**Rattus norvegicus Adhesion G protein-coupled receptor F5 (Adgrf5)**

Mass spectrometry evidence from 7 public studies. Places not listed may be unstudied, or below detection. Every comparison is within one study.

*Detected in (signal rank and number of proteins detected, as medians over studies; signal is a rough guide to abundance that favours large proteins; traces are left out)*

- lung	#2500 of 7600 (2 studies, 2400 to 2600)
- glomerulus	#2900 of 6200 (1 study)
- heart	#3400 of 6500 (2 studies, 3000 to 3800)
- kidney tubules	#3800 of 5900 (1 study)
- kidney	#4800 of 7600 (2 studies, 4600 to 5000)

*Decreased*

- lungs of neonatal rats; bronchopulmonary dysplasia model with vehicle vs sham: quantified only in Sham (n=6)

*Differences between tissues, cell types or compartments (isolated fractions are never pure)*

- Rattus norvegicus; lung vs kidney: 4.9x higher (n=4)